Protein SHQ1 homolog (Shq1), Rattus norvegicus

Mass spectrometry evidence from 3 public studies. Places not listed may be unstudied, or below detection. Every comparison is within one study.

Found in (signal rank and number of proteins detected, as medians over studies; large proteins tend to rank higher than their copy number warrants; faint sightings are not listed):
INS-1 cells	#2500 of 5000 (1 study)
heart primordium	#4700 of 7200 (1 study)

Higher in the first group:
24 h after oleic acid vs before treatment — lung tissue of rats — 1.5× (n=3)